Ddx18 ATP-dependent RNA helicase DDX18, Mus musculus (entries 1 to 160 of 321)

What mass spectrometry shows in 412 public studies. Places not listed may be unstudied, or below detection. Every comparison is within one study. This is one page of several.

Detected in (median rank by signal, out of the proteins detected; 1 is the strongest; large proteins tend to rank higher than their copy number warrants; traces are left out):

  ML-1 cells  no. 150 of 7000 (1 study)
  LLC cells  no. 280 of 5500 (1 study)
  N9 microglia  no. 370 of 6300 (1 study)
  MH22a cells  no. 400 of 6300 (1 study)
  B16-F10 cells  no. 450 of 7400 (1 study)
  NSC-34 cells  no. 430 of 6300 (1 study)
  lymph node T cells  no. 470 of 7000 (1 study)
  Pfa1 cells  no. 390 of 4100 (1 study)
  retinal progenitor cells  no. 420 of 4700 (1 study)
  B16 cells  no. 470 of 5600 (1 study)
  gastruloids  no. 470 of 5000 (1 study)
  BMA3.1A7 cells  no. 500 of 5500 (1 study)
  CGR8 cells  no. 520 of 6000 (1 study)
  Hoxb8 progenitor cells  no. 460 of 4800 (1 study)
  activated B cells  no. 620 of 7800 (2 studies, 560 to 670)
  J774A.1 cells  no. 570 of 5900 (1 study)
  blood progenitor cells  no. 690 of 8300 (1 study)
  embryo head  no. 660 of 7400 (1 study)
  head  no. 590 of 5800 (1 study)
  pancreatic cancer organoids  no. 580 of 5100 (1 study)
  Ba/F3 cells  no. 570 of 4900 (3 studies, 420 to 570)
  E0771 cells  no. 640 of 6000 (1 study)
  embryo  no. 640 of 5700 (1 study)
  embryonic stem cells  no. 620 of 4900 (26 studies, middle half 400 to 750)
  lung adenocarcinoma cells  no. 650 of 5500 (1 study)
  fibroblasts  no. 710 of 6400 (2 studies, 710 to 720)
  Th2 cells  no. 760 of 7200 (2 studies, 240 to 1300)
  muscle satellite cells  no. 470 of 2700 (1 study)
  cytotoxic T cells  no. 750 of 6600 (5 studies, 560 to 790)
  KP-1 cells  no. 560 of 3600 (1 study)
  preCFU-E bone marrow progenitors  no. 620 of 4400 (1 study)
  MutuDC cells  no. 760 of 6400 (1 study)
  bone marrow inflammatory monocytes  no. 780 of 6700 (1 study)
  LM3 cells  no. 730 of 5800 (1 study)
  T-cell blasts  no. 620 of 4100 (1 study)
  spermatogonia  no. 750 of 5900 (2 studies, 640 to 860)
  pluripotent stem cells  no. 850 of 7000 (1 study)
  BV-2 cells  no. 800 of 6100 (4 studies, 330 to 1200)
  CD8+ T cells  no. 860 of 6500 (15 studies, middle half 620 to 1100)
  IMG microglial cells  no. 960 of 7700 (2 studies, 810 to 1100)
  hepatoma cells  no. 1000 of 8600 (1 study)
  colon epithelial cells  no. 930 of 6800 (3 studies, 800 to 2000)
  MIN6 cells  no. 1000 of 8300 (1 study)
  activated CD4+ T cells  no. 790 of 4600 (2 studies, 790 to 800)
  cancer-associated fibroblasts  no. 890 of 5500 (1 study)
  somites  no. 1000 of 7500 (1 study)
  CT26 cells  no. 560 of 2100 (1 study)
  Neuro-2a cells  no. 880 of 5200 (4 studies, 760 to 1000)
  anterior presomitic mesoderm  no. 1100 of 7500 (1 study)
  CLU177 cells  no. 810 of 4100 (1 study)
  preMegE bone marrow progenitors  no. 830 of 4200 (1 study)
  colon epithelium (Mus musculus with Citrobacter rodentium)  no. 1000 of 6300 (1 study)
  Pfa1 embryonic fibroblasts  no. 560 of 1900 (1 study)
  Y1 cells  no. 750 of 3400 (1 study)
  MEF cells  no. 940 of 5100 (1 study)
  hematopoietic progenitor cells  no. 1100 of 6600 (1 study)
  spinal cord neural stem cells  no. 970 of 5400 (1 study)
  immortalized macrophages  no. 930 of 4900 (1 study)
  marginal zone B cells  no. 930 of 4900 (1 study)
  splenic marginal zone B cells  no. 930 of 4900 (1 study)
  naive CD8+ T cells  no. 940 of 4700 (2 studies, 760 to 1100)
  kidney medullary cells  no. 910 of 4200 (1 study)
  Th17 cells  no. 950 of 4600 (2 studies, 700 to 1200)
  primary myoblasts  no. 1000 of 5000 (2 studies, 730 to 1300)
  spermatocytes  no. 1200 of 7000 (1 study)
  blastocyst  no. 920 of 4200 (3 studies, 520 to 970)
  T cells  no. 1100 of 6100 (3 studies, 590 to 1400)
  posterior presomitic mesoderm  no. 1300 of 7400 (1 study)
  spleen B cells  no. 1100 of 5900 (2 studies, 1100 to 1200)
  gonadal white adipocytes  no. 1400 of 7600 (1 study)
  Hoxb8-FL cells  no. 800 of 2600 (1 study)
  induced regulatory T cells  no. 970 of 3800 (1 study)
  mIMCD-3 cells  no. 1100 of 5100 (2 studies, 880 to 1400)
  immortalized bone marrow-derived macrophages  no. 1100 of 4800 (4 studies, 400 to 2100)
  NIH-3T3 cells  no. 1100 of 4900 (7 studies, 330 to 1400)
  mammary tumor cells  no. 860 of 2800 (2 studies, 840 to 870)
  AML cells  no. 1200 of 5600 (1 study)
  RAW264.7 cells (Mus musculus with Streptococcus suis)  no. 890 of 2800 (1 study)
  lineage-negative bone marrow cells  no. 1100 of 4000 (1 study)
  RAW264.7 cells  no. 1200 of 5100 (4 studies, 640 to 1500)
  KPK cells  no. 1000 of 3700 (1 study)
  tenocytes  no. 1400 of 6200 (1 study)
  small cell lung cancer cells  no. 1300 of 5700 (1 study)
  CD4+ T cells  no. 1400 of 6600 (8 studies, middle half 980 to 1600)
  B cells  no. 1400 of 6000 (3 studies, 550 to 1600)
  hepatocytes  no. 1500 of 6600 (3 studies, 1000 to 3700)
  embryonic fibroblasts  no. 1300 of 5000 (25 studies, middle half 1000 to 1700)
  neural progenitor cells  no. 1300 of 4600 (2 studies, 880 to 1600)
  Hepa 1-6 cells  no. 1500 of 6100 (2 studies, 780 to 2100)
  LSK hematopoietic stem and progenitor cells  no. 730 of 1500 (1 study)
  iKras PDAC cells  no. 1400 of 5100 (1 study)
  hepatocellular carcinoma tumor  no. 660 of 1100 (1 study)
  natural killer cells  no. 1300 of 4600 (2 studies, 1100 to 1600)
  fetal liver HSPCs  no. 1200 of 3800 (1 study)
  spinal cord stem cell cultures  no. 1400 of 4900 (1 study)
  8-cell embryo  no. 1300 of 3900 (2 studies, 1200 to 1400)
  bone marrow pro/pre-B cells  no. 1300 of 4200 (1 study)
  naive CD4+ T cells  no. 1300 of 3800 (3 studies, 1200 to 1500)
  peritoneal mast cells  no. 1500 of 4700 (1 study)
  glomeruli  no. 2100 of 9700 (1 study)
  AML12 cells  no. 1400 of 4100 (3 studies, 1100 to 1500)
  cardiac outflow tract  no. 1700 of 6200 (1 study)
  thymus  no. 2000 of 7900 (2 studies, 1300 to 2600)
  neuroblastoma tumor  no. 2000 of 8200 (2 studies, 1500 to 2500)
  cortical astrocytes  no. 1900 of 6500 (1 study)
  macrophages  no. 1700 of 5500 (2 studies, 1600 to 1900)
  granulosa cells  no. 1300 of 3200 (1 study)
  peritoneal exudate cells  no. 1600 of 4700 (1 study)
  cortical neurons (Mus musculus with West Nile virus)  no. 1700 of 4800 (1 study)
  γδT17 cells  no. 1900 of 6100 (1 study)
  EpH4 cells  no. 1000 of 1800 (1 study)
  osteoclasts  no. 1400 of 3400 (1 study)
  forebrain  no. 2200 of 7600 (1 study)
  pre-B cells  no. 1400 of 3000 (2 studies, 810 to 1900)
  lung tumor  no. 1800 of 5000 (2 studies, 1400 to 2100)
  Hoxb8-derived neutrophils  no. 1600 of 3900 (1 study)
  neural stem cells  no. 1600 of 4000 (3 studies, 590 to 1800)
  pancreatic cancer cells  no. 2200 of 7100 (1 study)
  lymph node fibroblastic reticular cells  no. 1300 of 2800 (1 study)
  spleen  no. 2300 of 7500 (9 studies, middle half 1900 to 2700)
  lung tumor-derived cells  no. 1200 of 2000 (1 study)
  intestinal organoids  no. 1800 of 4600 (3 studies, 1100 to 2300)
  C2C12 myotubes  no. 1900 of 5400 (2 studies, 1300 to 2600)
  muscle stem cells  no. 2000 of 5900 (2 studies, 1900 to 2200)
  C2C12 cells  no. 2100 of 6100 (2 studies, 2000 to 2200)
  kidney glomerulus  no. 2500 of 8800 (1 study)
  ovary  no. 2200 of 6900 (2 studies, 550 to 3900)
  microglia  no. 2100 of 6200 (5 studies, 460 to 4000)
  cardiac endothelial cells  no. 1300 of 2100 (1 study)
  bone marrow-derived macrophages  no. 2200 of 6200 (8 studies, middle half 1700 to 2900)
  jejunum  no. 2300 of 6700 (2 studies, 2000 to 2600)
  activated splenocytes  no. 2100 of 5000 (1 study)
  NCU10K cells  no. 1800 of 3600 (1 study)
  paw skin  no. 2500 of 6900 (2 studies, 2400 to 2600)
  pancreatic epithelial cells  no. 2200 of 5400 (1 study)
  neocortex  no. 2200 of 5100 (1 study)
  GT1-7 cells  no. 2000 of 4200 (1 study)
  spinal cord macrophages  no. 2800 of 8400 (1 study)
  glomerular endothelial cells  no. 2000 of 4000 (1 study)
  splenic red pulp macrophages  no. 2500 of 6400 (1 study)
  small intestine epithelium  no. 2100 of 4200 (2 studies, 1900 to 2300)
  cerebral microvessels  no. 1500 of 2300 (1 study)
  spinal cord  no. 2700 of 6900 (1 study)
  cortical neurons  no. 2400 of 5500 (5 studies, 1200 to 2900)
  bEnd.3 cells  no. 2400 of 5300 (2 studies, 1700 to 3100)
  calvarial osteoblasts  no. 2300 of 4800 (1 study)
  lung fibroblasts  no. 2800 of 7100 (1 study)
  Hoxb8-derived macrophages  no. 2400 of 5100 (2 studies, 2200 to 2600)
  intestinal epithelial cells  no. 2800 of 7300 (1 study)
  mini-oocytes  no. 2600 of 6000 (1 study)
  forepaw  no. 2000 of 3500 (1 study)
  liver-recruited macrophages  no. 2300 of 4600 (1 study)
  epididymal white adipose tissue  no. 2500 of 5500 (2 studies, 2200 to 2800)
  pancreatic islets  no. 3200 of 8400 (3 studies, 3100 to 4400)
  pancreas  no. 3000 of 7400 (2 studies, 2700 to 3200)
  mesangial cells  no. 2000 of 3500 (1 study)
  neural retina  no. 2500 of 5300 (1 study)
  testis  no. 3000 of 7200 (3 studies, 2100 to 5600)
  colon  no. 3200 of 8200 (4 studies, 1800 to 4000)
  pericytes  no. 2500 of 5000 (1 study)